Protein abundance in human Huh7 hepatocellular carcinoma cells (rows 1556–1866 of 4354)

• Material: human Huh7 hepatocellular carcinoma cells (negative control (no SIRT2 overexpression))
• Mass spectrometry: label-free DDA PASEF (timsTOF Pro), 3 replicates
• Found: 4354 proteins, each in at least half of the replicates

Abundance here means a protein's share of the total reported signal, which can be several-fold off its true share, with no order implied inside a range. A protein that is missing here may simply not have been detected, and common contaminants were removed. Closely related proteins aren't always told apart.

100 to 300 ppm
• AAAS (Aladin)
• ACBD5 (Acyl-CoA-binding domain-containing protein 5)
• ACO1 (Cytoplasmic aconitate hydratase)
• ACTL6A (Actin-like protein 6A)
• ADRM1 (Proteasomal ubiquitin receptor ADRM1)
• AFDN (Afadin)
• AKR1A1 (Aldo-keto reductase family 1 member A1)
• AKR1B1 (Aldo-keto reductase family 1 member B1)
• ALG8 (Dolichyl pyrophosphate Glc1Man9GlcNAc2 alpha-1,3-glucosyltransferase)
• ANXA1 (Annexin A1)
• ANXA7 (Annexin A7)
• AP2A1 (AP-2 complex subunit alpha-1)
• APRT (Adenine phosphoribosyltransferase)
• ARID1A (AT-rich interactive domain-containing protein 1A)
• ARMCX3 (Armadillo repeat-containing X-linked protein 3)
• ARPC5L (Actin-related protein 2/3 complex subunit 5-like protein)
• ASNS (Asparagine synthetase [glutamine-hydrolyzing])
• ATP6V1D (V-type proton ATPase subunit D)
• AURKB (Aurora kinase B)
• B2M (Beta-2-microglobulin)
• BCKDK (Branched-chain alpha-ketoacid dehydrogenase kinase)
• BPNT2 (Golgi-resident adenosine 3',5'-bisphosphate 3'-phosphatase)
• BTF3L4 (Transcription factor BTF3 homolog 4)
• C11orf54 (Ester hydrolase C11orf54)
• C11orf98 (Uncharacterized protein C11orf98)
• C6orf120 (UPF0669 protein C6orf120)
• CAPNS1 (Calpain small subunit 1)
• CBSL (Cystathionine beta-synthase-like protein)
• CD2BP2 (CD2 antigen cytoplasmic tail-binding protein 2)
• CDC23 (Cell division cycle protein 23 homolog)
• CDH17 (Cadherin-17)
• CDK5RAP3 (CDK5 regulatory subunit-associated protein 3)
• CELF1 (CUGBP Elav-like family member 1)
• CENPV (Centromere protein V)
• CHD8 (Chromodomain-helicase-DNA-binding protein 8)
• CHTOP (Chromatin target of PRMT1 protein)
• CLPB (Mitochondrial disaggregase)
• CNN2 (Calponin-2)
• CNOT1 (CCR4-NOT transcription complex subunit 1)
• COPS4 (COP9 signalosome complex subunit 4)
• COX15 (Heme A synthase COX15)
• COX7A2L (Cytochrome c oxidase subunit 7A2-like, mitochondrial)
• CSTF1 (Cleavage stimulation factor subunit 1)
• DDT (D-dopachrome decarboxylase)
• DDX19A (ATP-dependent RNA helicase DDX19A)
• DDX56 (Probable ATP-dependent RNA helicase DDX56)
• DHODH (Dihydroorotate dehydrogenase (quinone), mitochondrial)
• DHRS7 (Dehydrogenase/reductase SDR family member 7)
• DNAJB12 (DnaJ homolog subfamily B member 12)
• DNTTIP2 (Deoxynucleotidyltransferase terminal-interacting protein 2)
• DPP3 (Dipeptidyl peptidase 3)
• DRG1 (Developmentally-regulated GTP-binding protein 1)
• DYNLRB1 (Dynein light chain roadblock-type 1)
• EIF4G3 (Eukaryotic translation initiation factor 4 gamma 3)
• ELOVL5 (Very long chain fatty acid elongase 5)
• EMC3 (ER membrane protein complex subunit 3)
• EMC7 (Endoplasmic reticulum membrane protein complex subunit 7)
• EMC8 (ER membrane protein complex subunit 8)
• ERGIC3 (Endoplasmic reticulum-Golgi intermediate compartment protein 3)
• ESD (S-formylglutathione hydrolase)
• ESYT2 (Extended synaptotagmin-2)
• ETFDH (Electron transfer flavoprotein-ubiquinone oxidoreductase, mitochondrial)
• EXOSC1 (Exosome complex component CSL4)
• EXOSC10 (Exosome complex component 10)
• EXOSC2 (Exosome complex component RRP4)
• EXOSC4 (Exosome complex component RRP41)
• EXOSC5 (Exosome complex component RRP46)
• EXOSC7 (Exosome complex component RRP42)
• EXOSC8 (Exosome complex component RRP43)
• FARP1 (FERM, ARHGEF and pleckstrin domain-containing protein 1)
• FARSA (Phenylalanine--tRNA ligase alpha subunit)
• FARSB (Phenylalanine--tRNA ligase beta subunit)
• FBXO2 (F-box only protein 2)
• FECH (Ferrochelatase, mitochondrial)
• FKBP14 (Peptidyl-prolyl cis-trans isomerase FKBP14)
• FKBP9 (Peptidyl-prolyl cis-trans isomerase FKBP9)
• FNDC3A (Fibronectin type-III domain-containing protein 3A)
• FOXRED1 (FAD-dependent oxidoreductase domain-containing protein 1)
• FYCO1 (FYVE and coiled-coil domain-containing protein 1)
• G3BP2 (Ras GTPase-activating protein-binding protein 2)
• GCN1 (Stalled ribosome sensor GCN1)
• GNA11 (Guanine nucleotide-binding protein subunit alpha-11)
• GNS (N-acetylglucosamine-6-sulfatase)
• GPRC5C (G-protein coupled receptor family C group 5 member C)
• GSPT2 (Eukaryotic peptide chain release factor GTP-binding subunit ERF3B)
• HEBP1 (Heme-binding protein 1)
• HINT1 (Adenosine 5'-monophosphoramidase HINT1)
• HK1 (Hexokinase-1)
• HMGCL (Hydroxymethylglutaryl-CoA lyase, mitochondrial)
• HMGCS1 (Hydroxymethylglutaryl-CoA synthase, cytoplasmic)
• IGF2BP2 (Insulin-like growth factor 2 mRNA-binding protein 2)
• IGF2BP3 (Insulin-like growth factor 2 mRNA-binding protein 3)
• IGFBP1 (Insulin-like growth factor-binding protein 1)
• IMP3 (U3 small nucleolar ribonucleoprotein protein IMP3)
• INA (Alpha-internexin)
• KPNA1 (Importin subunit alpha-5)
• KYNU (Kynureninase)
• LANCL1 (Glutathione S-transferase LANCL1)
• LIMA1 (LIM domain and actin-binding protein 1)
• LPCAT3 (Lysophospholipid acyltransferase 5)
• LSM12 (Protein LSM12)
• LSM8 (U6 snRNA-associated Sm-like protein LSm8)
• LSS (Lanosterol synthase)
• LYN (Tyrosine-protein kinase Lyn)
• MACROH2A2 (Core histone macro-H2A.2)
• MAK16 (Protein MAK16 homolog)
• MBOAT7 (Membrane-bound acylglycerophosphatidylinositol O-acyltransferase MBOAT7)
• MCCC2 (Methylcrotonoyl-CoA carboxylase beta chain, mitochondrial)
• MCM6 (DNA replication licensing factor MCM6)
• MCM7 (DNA replication licensing factor MCM7)
• MFF (Mitochondrial fission factor)
• MMGT1 (ER membrane protein complex subunit 5)
• MRPL10 (Large ribosomal subunit protein uL10m)
• MRPL21 (Large ribosomal subunit protein bL21m)
• MRPL24 (Large ribosomal subunit protein uL24m)
• MRPL30 (Large ribosomal subunit protein uL30m)
• MRPL37 (Large ribosomal subunit protein mL37)
• MRPL40 (Large ribosomal subunit protein mL40)
• MRPL51 (Large ribosomal subunit protein mL51)
• MRPL53 (Large ribosomal subunit protein mL53)
• MRPS15 (Small ribosomal subunit protein uS15m)
• MRPS17 (Small ribosomal subunit protein uS17m)
• MRPS23 (Small ribosomal subunit protein mS23)
• MRPS30 (Large ribosomal subunit protein mL65)
• MRRF (Ribosome-recycling factor, mitochondrial)
• NAGA (Alpha-N-acetylgalactosaminidase)
• NAPA (Alpha-soluble NSF attachment protein)
• NCBP1 (Nuclear cap-binding protein subunit 1)
• NCSTN (Nicastrin)
• NDUFA9 (NADH dehydrogenase [ubiquinone] 1 alpha subcomplex subunit 9, mitochondrial)
• NDUFAF2 (NADH dehydrogenase [ubiquinone] 1 alpha subcomplex assembly factor 2)
• NME3 (Nucleoside diphosphate kinase 3)
• NOL11 (Nucleolar protein 11)
• NSFL1C (NSFL1 cofactor p47)
• NUP188 (Nucleoporin NUP188)
• NUP37 (Nucleoporin Nup37)
• NUP85 (Nuclear pore complex protein Nup85)
• NUP88 (Nuclear pore complex protein Nup88)
• NUTF2 (Nuclear transport factor 2)
• ORC3 (Origin recognition complex subunit 3)
• ORMDL2 (ORM1-like protein 2)
• OTUB1 (Ubiquitin thioesterase OTUB1)
• OXA1L (Mitochondrial inner membrane protein OXA1L)
• PAH (Phenylalanine-4-hydroxylase)
• PALS2 (Protein PALS2)
• PARN (Poly(A)-specific ribonuclease PARN)
• PCBD1 (Pterin-4-alpha-carbinolamine dehydratase)
• PDE12 (2',5'-phosphodiesterase 12)
• PGM1 (Phosphoglucomutase-1)
• PGM3 (Phosphoacetylglucosamine mutase)
• PGP (Glycerol-3-phosphate phosphatase)
• PHF5A (PHD finger-like domain-containing protein 5A)
• PHIP (PH-interacting protein)
• PLAA (Phospholipase A-2-activating protein)
• PLD1 (Phospholipase D1)
• PNO1 (RNA-binding protein PNO1)
• POLR2E (DNA-directed RNA polymerases I, II, and III subunit RPABC1)
• POLR2H (DNA-directed RNA polymerases I, II, and III subunit RPABC3)
• PPIG (Peptidyl-prolyl cis-trans isomerase G)
• PPIL1 (Peptidyl-prolyl cis-trans isomerase-like 1)
• PPP4C (Serine/threonine-protein phosphatase 4 catalytic subunit)
• PRKAR2A (cAMP-dependent protein kinase type II-alpha regulatory subunit)
• PRMT5 (Protein arginine N-methyltransferase 5)
• PRXL2A (Peroxiredoxin-like 2A)
• PSME2 (Proteasome activator complex subunit 2)
• PUM3 (Pumilio homolog 3)
• PWP1 (Periodic tryptophan protein 1 homolog)
• PWP2 (Periodic tryptophan protein 2 homolog)
• RAB35 (Ras-related protein Rab-35)
• RAP1A (Ras-related protein Rap-1A)
• REEP6 (Receptor expression-enhancing protein 6)
• RFC5 (Replication factor C subunit 5)
• RHOG (Rho-related GTP-binding protein RhoG)
• RNF20 (E3 ubiquitin-protein ligase BRE1A)
• RP2 (Protein XRP2)
• RPS6KA3 (Ribosomal protein S6 kinase alpha-3)
• RRP1 (Ribosomal RNA processing protein 1 homolog A)
• RRP7A (Ribosomal RNA-processing protein 7 homolog A)
• RTRAF (RNA transcription, translation and transport factor protein)
• SDF2 (Stromal cell-derived factor 2)
• SEC24C (Protein transport protein Sec24C)
• SEH1L (Nucleoporin SEH1)
• SEPTIN6 (Septin-6)
• SF3B5 (Splicing factor 3B subunit 5)
• SH3TC2 (SH3 domain and tetratricopeptide repeat-containing protein 2)
• SKIC8 (Superkiller complex protein 8)
• SLC12A2 (Solute carrier family 12 member 2)
• SLMAP (Sarcolemmal membrane-associated protein)
• SMARCA1 (SWI/SNF-related matrix-associated actin-dependent regulator of chromatin subfamily A member 1)
• SMARCA4 (SWI/SNF-related matrix-associated actin-dependent regulator of chromatin subfamily A member 4)
• SMARCC1 (SWI/SNF complex subunit SMARCC1)
• SNRPC (U1 small nuclear ribonucleoprotein C)
• STAU1 (Double-stranded RNA-binding protein Staufen homolog 1)
• SUPT5H (Transcription elongation factor SPT5)
• SUPV3L1 (ATP-dependent RNA helicase SUPV3L1, mitochondrial)
• SURF1 (Surfeit locus protein 1)
• SYAP1 (Synapse-associated protein 1)
• TACO1 (Translational activator of cytochrome c oxidase 1)
• TGM2 (Protein-glutamine gamma-glutamyltransferase 2)
• TMED1 (Transmembrane emp24 domain-containing protein 1)
• TMEM165 (Putative divalent cation/proton antiporter TMEM165)
• TMEM87B (Transmembrane protein 87B)
• TMEM97 (Sigma intracellular receptor 2)
• TMT1A (Thiol S-methyltransferase TMT1A)
• TMUB1 (Transmembrane and ubiquitin-like domain-containing protein 1)
• TMX3 (Protein disulfide-isomerase TMX3)
• TRIM25 (E3 ubiquitin/ISG15 ligase TRIM25)
• TRIM33 (E3 ubiquitin-protein ligase TRIM33)
• TRMT112 (Multifunctional methyltransferase subunit TRM112-like protein)
• UBE2M (NEDD8-conjugating enzyme Ubc12)
• UBQLN1 (Ubiquilin-1)
• UBXN4 (UBX domain-containing protein 4)
• UCHL5 (Ubiquitin carboxyl-terminal hydrolase isozyme L5)
• UFD1 (Ubiquitin recognition factor in ER-associated degradation protein 1)
• UFL1 (E3 UFM1-protein ligase 1)
• UPF1 (Regulator of nonsense transcripts 1)
• UTRN (Utrophin)
• VKORC1L1 (Vitamin K epoxide reductase complex subunit 1-like protein 1)
• VPS29 (Vacuolar protein sorting-associated protein 29)
• VRK1 (Serine/threonine-protein kinase VRK1)
• VTA1 (Vacuolar protein sorting-associated protein VTA1 homolog)
• WDR5 (WD repeat-containing protein 5)
• WDR75 (WD repeat-containing protein 75)
• XPO5 (Exportin-5)
• YES1 (Tyrosine-protein kinase Yes)
• YIF1A (Protein YIF1A)
• ZNF638 (Zinc finger protein 638)

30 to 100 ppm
• AGK (Acylglycerol kinase, mitochondrial)
• ANP32E (Acidic leucine-rich nuclear phosphoprotein 32 family member E)
• AP1G1 (AP-1 complex subunit gamma-1)
• ATP5PF (ATP synthase peripheral stalk subunit F6, mitochondrial)
• CAD (Multifunctional protein CAD)
• CAPZA2 (F-actin-capping protein subunit alpha-2)
• CARHSP1 (Calcium-regulated heat-stable protein 1)
• CCDC134 (Coiled-coil domain-containing protein 134)
• CD99 (CD99 antigen)
• CDK1 (Cyclin-dependent kinase 1)
• CNDP2 (Cytosolic non-specific dipeptidase)
• CPD (Carboxypeptidase D)
• DDX41 (Probable ATP-dependent RNA helicase DDX41)
• DIDO1 (Death-inducer obliterator 1)
• DNM2 (Dynamin-2)
• DPM1 (Dolichol-phosphate mannosyltransferase subunit 1)
• DYNC1I2 (Cytoplasmic dynein 1 intermediate chain 2)
• EEA1 (Early endosome antigen 1)
• EIF2A (Eukaryotic translation initiation factor 2A)
• EXOSC9 (Exosome complex component RRP45)
• F2 (Prothrombin)
• FDXR (NADPH:adrenodoxin oxidoreductase, mitochondrial)
• FXR1 (RNA-binding protein FXR1)
• GDAP1 (Ganglioside-induced differentiation-associated protein 1)
• GET4 (Golgi to ER traffic protein 4 homolog)
• GLYR1 (Cytokine-like nuclear factor N-PAC)
• GMDS (GDP-mannose 4,6 dehydratase)
• GOLM2 (Protein GOLM2)
• HCFC1 (Host cell factor 1)
• IK (Protein Red)
• LIMS1 (LIM and senescent cell antigen-like-containing domain protein 1)
• MCTS1 (Malignant T-cell-amplified sequence 1)
• METAP2 (Methionine aminopeptidase 2)
• MRPL18 (Large ribosomal subunit protein uL18m)
• MRPL22 (Large ribosomal subunit protein uL22m)
• MRPL47 (Large ribosomal subunit protein uL29m)
• MRPL48 (Large ribosomal subunit protein mL48)
• MRPS14 (Small ribosomal subunit protein uS14m)
• MRPS16 (Small ribosomal subunit protein bS16m)
• MRPS28 (Small ribosomal subunit protein bS1m)
• MT-ND4 (NADH-ubiquinone oxidoreductase chain 4)
• MTA2 (Metastasis-associated protein MTA2)
• MUC13 (Mucin-13)
• NANS (N-acetylneuraminate-9-phosphate synthase)
• NDUFA2 (NADH dehydrogenase [ubiquinone] 1 alpha subcomplex subunit 2)
• NFKB2 (Nuclear factor NF-kappa-B p100 subunit)
• NIT1 (Deaminated glutathione amidase)
• NOC4L (Nucleolar complex protein 4 homolog)
• NOL7 (U3 small nucleolar RNA-associated protein NOL7)
• NRBP1 (Nuclear receptor-binding protein)
• NUMA1 (Nuclear mitotic apparatus protein 1)
• OS9 (Protein OS-9)
• PACSIN2 (Protein kinase C and casein kinase substrate in neurons protein 2)
• PAFAH1B3 (Platelet-activating factor acetylhydrolase IB subunit alpha1)
• PDXK (Pyridoxal kinase)
• POF1B (Protein POF1B)
• PRPF3 (U4/U6 small nuclear ribonucleoprotein Prp3)
• PRPS2 (Ribose-phosphate pyrophosphokinase 2)
• RAD50 (DNA repair protein RAD50)
• RHOT2 (Mitochondrial Rho GTPase 2)
• RRP36 (Ribosomal RNA processing protein 36 homolog)
• RTCA (RNA 3'-terminal phosphate cyclase)
• SCARB1 (Scavenger receptor class B member 1)
• SEC31A (Protein transport protein Sec31A)
• SERPINB1 (Leukocyte elastase inhibitor)
• SLC37A4 (Glucose-6-phosphate exchanger SLC37A4)
• SMC3 (Structural maintenance of chromosomes protein 3)
• SOAT1 (Sterol O-acyltransferase 1)
• SORT1 (Sortilin)
• SRP54 (Signal recognition particle subunit SRP54)
• SRP68 (Signal recognition particle subunit SRP68)
• STIM1 (Stromal interaction molecule 1)
• STMN1 (Stathmin)
• STXBP3 (Syntaxin-binding protein 3)
• SUN2 (SUN domain-containing protein 2)
• SYNJ2BP (Synaptojanin-2-binding protein)
• TBCB (Tubulin-folding cofactor B)
• TMBIM1 (Protein lifeguard 3)
• TMEM167A (Protein kish-A)
• TWF2 (Twinfilin-2)
• UBAC2 (Ubiquitin-associated domain-containing protein 2)
• USP5 (Ubiquitin carboxyl-terminal hydrolase 5)
• WDR74 (WD repeat-containing protein 74)
• YME1L1 (ATP-dependent zinc metalloprotease YME1L1)